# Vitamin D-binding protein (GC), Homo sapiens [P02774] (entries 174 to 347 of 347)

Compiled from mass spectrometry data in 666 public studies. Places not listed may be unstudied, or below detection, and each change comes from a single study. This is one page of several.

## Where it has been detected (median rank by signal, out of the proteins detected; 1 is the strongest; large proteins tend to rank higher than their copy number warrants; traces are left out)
  glioblastoma  #670 of 2000 (4 studies, 140 to 1000)
  intervertebral disc  #580 of 1400 (1 study)
  dental plaque (microbial community with Homo sapiens)  #780 of 2500 (1 study)
  proximal colon  #620 of 1600 (1 study)
  white matter  #1300 of 6900 (1 study)
  distal colon  #650 of 1600 (1 study)
  pancreas  #980 of 3600 (6 studies, 880 to 1400)
  primary hepatocytes  #1200 of 4900 (3 studies, 1100 to 1400)
  jejunal mucosa  #1300 of 6400 (1 study)
  memory T cells  #1300 of 5500 (1 study)
  dorsolateral prefrontal cortex  #950 of 2800 (1 study)
  glioblastoma tumor  #1000 of 3100 (1 study)
  brain  #1400 of 5700 (2 studies, 1200 to 1500)
  craniopharyngioma  #1100 of 3600 (1 study)
  terminal ileum  #710 of 1500 (1 study)
  exocrine pancreas parenchyma  #910 of 2500 (1 study)
  soleus muscle  #1300 of 4700 (2 studies, 500 to 2000)
  gastric tumor stroma  #740 of 1500 (1 study)
  kidney cortex  #1300 of 4600 (2 studies, 870 to 1800)
  tubulointerstitium  #720 of 1300 (1 study)
  oral squamous cell carcinoma  #1400 of 4600 (1 study)
  kidney  #1200 of 3100 (8 studies, middle half 530 to 1300)
  Burkitt lymphoma tumor  #1500 of 4900 (1 study)
  melanoma tumor  #1200 of 2700 (1 study)
  peripheral blood mononuclear cells  #1900 of 6300 (3 studies, 1200 to 3700)
  exocrine pancreas  #2000 of 6700 (1 study)
  colon goblet cells  #2000 of 6800 (1 study)
  mature scar  #940 of 1400 (1 study)
  epithelium overlying fibroblastic foci  #1300 of 2500 (1 study)
  hippocampus  #1600 of 4100 (2 studies)
  feces (microbial community with Homo sapiens)  #1100 of 1600 (1 study)
  cerebellum  #1700 of 3700 (1 study)
  prefrontal cortex  #2000 of 5100 (2 studies, 870 to 3100)
  cerebral cortex  #2100 of 5600 (3 studies, 1300 to 2300)
  brainstem  #1800 of 4000 (1 study)
  colorectal adenoma  #2100 of 5200 (2 studies, 1700 to 2500)
  olfactory bulb  #1700 of 3300 (1 study)
  kidney tubules  #2100 of 5000 (1 study)
  neutrophils  #1900 of 3900 (2 studies, 1800 to 2000)
  occipital artery  #2000 of 4200 (1 study)
  occipital cortex  #1900 of 3800 (1 study)
  temporal lobe  #2100 of 3800 (1 study)
  honeycomb cyst airway  #2000 of 3500 (1 study)
  temporal artery  #2300 of 4200 (1 study)
  frontal cortex  #2200 of 3900 (4 studies, 2000 to 2400)
  frontal lobe  #1900 of 3000 (1 study)
  mobilized peripheral blood CD34+ cells  #3300 of 8300 (1 study)
  rectal cancer  #2400 of 4000 (1 study)
  premotor cortex  #2400 of 3700 (1 study)
  bone marrow plasma cells  #3100 of 5900 (1 study)
  spleen  #2300 of 3200 (1 study)
  jejunal enterocytes  #3100 of 6200 (1 study)
  CA1 region of hippocampus  #3000 of 5300 (1 study)
  blood neutrophils  #2900 of 4300 (5 studies, 790 to 3500)
  leukemic stem/progenitor cells  #5200 of 7800 (1 study)

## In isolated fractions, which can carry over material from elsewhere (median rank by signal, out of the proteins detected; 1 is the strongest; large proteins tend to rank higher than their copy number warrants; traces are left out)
  amniotic fluid, depleted of abundant proteins (Homo sapiens with Human cytomegalovirus)  #1 of 960 (1 study)
  synovial fluid, depleted of abundant proteins  #2 of 350 (1 study)
  aqueous humor, depleted of abundant proteins  #5 of 530 (1 study)
  ascites, depleted of abundant proteins  #5 of 420 (1 study)
  cerebrospinal fluid, depleted of abundant proteins  #8 of 730 (4 studies, 2 to 11)
  blood plasma, depleted of abundant proteins (Homo sapiens with Salmonella enterica)  #6 of 350 (1 study)
  blood serum, depleted of abundant proteins  #8 of 420 (19 studies, middle half 7 to 14)
  bronchoalveolar lavage fluid, depleted of abundant proteins  #14 of 1200 (2 studies, 4 to 25)
  blood plasma, depleted of abundant proteins  #9 of 450 (43 studies, middle half 6 to 17)
  vitreous humor, depleted of abundant proteins  #9 of 210 (1 study)
  blood, depleted of abundant proteins  #22 of 710 (1 study)
  kidney machine perfusate, depleted of abundant proteins  #21 of 600 (1 study)
  retina, lysis buffer extract  #60 of 4400 (1 study)
  leukocyte- and platelet-rich fibrin, culture medium  #35 of 900 (1 study)
  cord blood plasma, depleted of abundant proteins  #14 of 140 (1 study)
  breast adipose tissue, extracellular vesicles  #59 of 2300 (1 study)
  platelet-rich fibrin bioink secretome, secretome  #16 of 130 (1 study)
  cerebrospinal fluid, extracellular vesicles  #51 of 1300 (1 study)
  blood plasma, HDL  #20 of 200 (1 study)
  skin, cellular extract  #58 of 1500 (1 study)
  blood serum, pH 3 aqueous phase fraction  #18 of 130 (1 study)
  platelets, secretome  #86 of 1900 (1 study)
  retina, RIPA buffer extract  #140 of 4600 (1 study)
  primary hepatocytes, culture medium  #64 of 870 (1 study)
  blood serum, extracellular vesicles (Homo sapiens with Mycobacterium tuberculosis)  #44 of 390 (1 study)
  retina, extracellular vesicles  #87 of 1300 (1 study)
  hemodialysis filter membrane eluate, eluate  #79 of 1000 (1 study)
  blood serum, extracellular vesicles  #60 of 580 (2 studies, 38 to 82)
  blood plasma, extracellular vesicles  #70 of 780 (16 studies, middle half 47 to 140)
  blood plasma, perchloric acid-soluble fraction  #67 of 660 (1 study)
  dermis, salt-extractable matrix  #66 of 640 (1 study)
  pericardial fluid, depleted of abundant proteins  #51 of 380 (1 study)
  blood plasma, extracellular vesicles (Homo sapiens with Leishmania infantum)  #46 of 300 (1 study)
  ascites, soluble fraction  #53 of 380 (1 study)
  ascites, extracellular vesicles  #130 of 1600 (2 studies, 110 to 150)
  blood plasma, extracellular vesicles (Homo sapiens with Mycobacterium tuberculosis)  #40 of 140 (1 study)
  blood serum, pH 7 aqueous phase fraction  #45 of 170 (1 study)
  salivary pellicle, 3-min pellicle  #68 of 350 (1 study)
  neutrophils, cytosol  #79 of 450 (1 study)
  aortic valve, core matrisome extract  #100 of 740 (1 study)
  platelet releasate, secreted proteins  #51 of 170 (1 study)
  placenta, culture medium  #87 of 490 (1 study)
  aorta, whole extract  #140 of 1200 (1 study)
  hippocampus, lysis buffer extract  #270 of 4300 (1 study)
  lung, soluble fraction  #200 of 2300 (1 study)
  breast, extracellular matrix  #110 of 540 (1 study)
  urine, extracellular vesicles  #160 of 770 (5 studies, 33 to 470)
  bone marrow, extracellular vesicles  #180 of 950 (1 study)
  amniotic fluid, extracellular vesicles  #350 of 3400 (2 studies, 300 to 400)
  liver, microsomes  #420 of 3800 (1 study)
  gastric mucus, mucus  #210 of 970 (1 study)
  wound fluid, peptide fraction (<30 kDa filtrate)  #220 of 840 (1 study)
  liver, RIPA-soluble fraction  #390 of 2200 (1 study)
  cerebrospinal fluid, bead-enriched fraction  #250 of 880 (1 study)
  hippocampus, RIPA buffer extract  #620 of 4200 (1 study)
  spinal cord, synaptoneurosomes  #1100 of 5500 (1 study)
  liver, low-speed pellet  #900 of 3600 (1 study)
  metastatic melanoma tissue, extracellular vesicles  #1600 of 6000 (1 study)

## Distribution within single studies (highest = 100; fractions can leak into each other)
  hepatocytes 100, Kupffer cells 6
  subcutis 100, dermis 92, stratum corneum 74, epidermis 17
  skull 100, vertebra 73, pelvis 50
  white adipose tissue 100, adipocytes 22, stromal vascular fraction 17
  fractions of blood plasma: depleted of abundant proteins 100, whole 50, extracellular vesicles 33
  dermal interstitial fluid 100, blood plasma 66, red blood cells 1
  fractions of aorta: whole extract 100, anion exchange early peak 2, anion exchange late peak 1

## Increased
  term vs second trimester gestation [extracellular vesicles isolated from human amniotic fluid]: 1.7× (n=6)
  Barrett's esophagus vs normal esophagus [esophageal biopsies from humans]: 2.3× (n=5)
  eosinophilic esophagitis vs healthy control [esophageal epithelial biopsies from adults]: 2.4× (n=10)
  simvastatin (25 µM, 48 h) vs vehicle control [human HepG2 cells]: quantified only in simvastatin (n=3, technical repeats)
  apical-out suspension culture vs Matrigel culture, both in differentiation medium for 6 days [human jejunal enteroids derived from adult stem cells]: 2.5× (n=4)
  pancreatic ductal adenocarcinoma vs normal [formalin-fixed paraffin-embedded pancreas tissue from people]: 2.3× (n=9)
  pasteurization (65 C, 30 min) vs non-processed [stimulated whole saliva pooled from healthy adult volunteers]: 5.9× (n=3)
  periprosthetic joint infection vs non-infectious arthroplasty failure [sonicate fluid from arthroplasty components removed at revision surgery from people]: 1.9× (n=24)
  primary ciliary dyskinesia vs cystic fibrosis before therapy [sputum of adults and adolescents]: 3.8× (n=29)
  primary ciliary dyskinesia vs cystic fibrosis on elexacaftor/tezacaftor/ivacaftor therapy [sputum of adults and adolescents]: 1.7× (n=29)
  early-onset Alzheimer's disease vs age-matched cognitively unimpaired younger controls [post-mortem middle temporal lobe grey matter from human donors]: 1.8× (n=11)
  late-onset Alzheimer's disease vs age-matched cognitively unimpaired older controls [post-mortem middle temporal lobe grey matter from human donors]: 1.5× (n=31)
  CKD stage 3 vs healthy controls [urine of adult people]: 7.7× (n=6)
  CKD stage 5 vs healthy controls [urine of adult people]: 19× (n=6)
  CKD stage 5 vs CKD stage 1 [urine of adult people]: 6.1× (n=9)
  recipients 4 weeks after transplantation vs donors before transplantation [urine of people in living kidney transplantation]: 3.3× (n=23)
  reconditioning with whole blood vs decellularized [tissue-engineered human veins]: 3.6× (n=15)
  proliferative diabetic retinopathy vs idiopathic epiretinal membrane [vitreous humor of patients undergoing vitrectomy, depleted of abundant proteins]: 1.6× (n=4)
  proliferative diabetic retinopathy vs age-related macular degeneration [vitreous humor of patients undergoing vitrectomy, depleted of abundant proteins]: 1.7× (n=3)

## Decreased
  adrenocortical tumour vs normal adrenal tissue [adrenal gland tissue from children]: 1.8× (n=32)
  7 days storage vs immediate processing, citrate tube [large extracellular vesicles isolated from blood plasma of healthy adults]: 7.4× (n=3)
  3 months postpartum vs third trimester of pregnancy [serum from mothers in a mother-infant cohort]: 1.8× (n=22)
  triple-negative breast tumor vs matched adjacent non-tumor tissue [surgically resected breast tissue from patients with triple-negative breast cancer]: 3.8× (n=9)
  1% blood spike-in vs no blood [cerebrospinal fluid from human donors]: 3.7× (n=4)
  primary colorectal cancer tumour vs normal colon tissue [formalin-fixed paraffin-embedded tissue from colorectal cancer patients]: 1.7× (n=16)
  primary colorectal carcinoma vs normal adjacent mucosa [colon tissue of patients with metastatic colorectal cancer]: 2.8× (n=4)
  colorectal cancer tumor vs adjacent normal tissue [colon tissue from colorectal cancer patients]: 1.8× (n=45)
  colorectal adenocarcinoma vs matched benign colonic mucosa [colorectal adenocarcinoma tissue of colorectal cancer patients vs colonic mucosa of colorectal cancer patients]: 1.7× (n=15)
  severe alcohol-related hepatitis vs healthy liver [RIPA-soluble protein fraction of human liver tissue]: 3× (n=11)
  alcohol-related cirrhosis vs healthy liver [RIPA-soluble protein fraction of human liver tissue]: 1.6× (n=11)
  severe alcohol-related hepatitis vs healthy liver [RIPA-insoluble protein fraction of human liver tissue]: 3× (n=11)
  lung adenocarcinoma vs matched adjacent normal lung [surgically resected lung tissue from lung adenocarcinoma patients]: 1.7× (n=22)
  psoriatic lesional skin vs healthy skin [skin biopsies of human volunteers and psoriasis patients]: 3.1× (n=5)
  lesional vs normally looking skin of psoriasis patients [skin biopsies of human volunteers and psoriasis patients]: 2× (n=5)
  Sertoli cell only syndrome vs obstructive azoospermia with normal spermatogenesis [formalin-fixed paraffin-embedded testis biopsies from men with azoospermia]: 1.6× (n=9)
  stage T1 grade 2-3 vs stage Ta grade 1 tumours [urothelial bladder cancer tissue from patients]: 1.8× (n=6)
  stage T2-T3 grade 3 vs stage Ta grade 1 tumours [urothelial bladder cancer tissue from patients]: 1.7× (n=6)

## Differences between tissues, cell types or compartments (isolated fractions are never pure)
  anion exchange late peak vs protein extract [guanidine-HCl extracts of thoracic aortic aneurysm tissue from patients]: 150× lower (n=4)
  anion exchange early peak vs protein extract [guanidine-HCl extracts of thoracic aortic aneurysm tissue from patients]: 36× lower (n=3)
  heparin cation exchange peak vs protein extract [guanidine-HCl extracts of thoracic aortic aneurysm tissue from patients]: 160× lower (n=4)
  EV-rich SEC fraction vs bulk protein SEC fraction [Homo sapiens ascites]: 6× lower (n=12)
  density fraction 4 (endo-lysosomal-enriched EVs) vs fraction 1 (plasma membrane-enriched EVs) [extracellular vesicles isolated by density gradient from postmortem brain tissue of individuals with Alzheimer's disease]: 2.8× lower (n=8)
  density fraction 8 vs fraction 1 [extracellular vesicles isolated by density gradient from postmortem brain tissue of individuals with Alzheimer's disease]: 8.1× lower (n=5)
  immune-enriched vs tumor-enriched cellular neighborhood [archival FFPE triple-negative breast cancer tissue, laser-microdissected cellular neighborhoods]: 4.2× higher (n=4)
  extracellular vesicles vs input CSF [Homo sapiens cerebrospinal fluid]: 4.3× lower (n=2, technical repeats)
  yellow vs red HAVOC partition [FFPE IDH-wild-type glioblastoma tissue sections]: 1.5× higher (n=3)
  hepatic stellate cells vs hepatocytes [Homo sapiens]: quantified only in Hepatocytes (n=3)
  liver sinusoidal endothelial cells vs hepatocytes [Homo sapiens]: quantified only in Hepatocytes (n=3)
  islets vs exocrine tissue, non-pregnant [Homo sapiens]: 11× higher (n=6)
  stroma vs tumor epithelium [Homo sapiens]: 7.8× higher (n=15)
  red blood cells vs dermal interstitial fluid [Homo sapiens]: 400× lower (n=5)
  skull vs pelvis [Homo sapiens]: 2× higher (n=15)
  subacromial bursa vs supraspinatus tendon [Homo sapiens]: 2.8× lower (n=7)
  whole adipose tissue vs stromal vascular fraction [Homo sapiens]: 6.1× higher (n=7)